rRNA biogenesis protein rrp36 (rrp36) in Schizosaccharomyces pombe

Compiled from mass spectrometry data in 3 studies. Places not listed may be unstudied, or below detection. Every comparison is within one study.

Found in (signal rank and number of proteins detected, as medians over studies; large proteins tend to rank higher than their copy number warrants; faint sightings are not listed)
• cultured cells — #2400 of 3600 (1 study)

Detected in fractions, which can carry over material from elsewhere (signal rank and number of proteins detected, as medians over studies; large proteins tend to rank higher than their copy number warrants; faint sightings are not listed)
• cultured cells, culture medium — #350 of 2800 (1 study)

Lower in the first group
• phosphate-free medium for 4 h vs before starvation, in Schizosaccharomyces pombe whole-cell lysates: 1.8×
• phosphate-free medium for 8 h vs before starvation, in Schizosaccharomyces pombe whole-cell lysates: 3.7×
• phosphate-free medium for 12 h vs before starvation, in Schizosaccharomyces pombe whole-cell lysates: 3.4×
• phosphate-free medium for 24 h vs before starvation, in Schizosaccharomyces pombe whole-cell lysates: 3.1×
• phosphate starvation for 12 h vs phosphate-replete medium, in culture medium of Schizosaccharomyces pombe cells grown in defined synthetic medium for 12 h: 4.9× (n=3)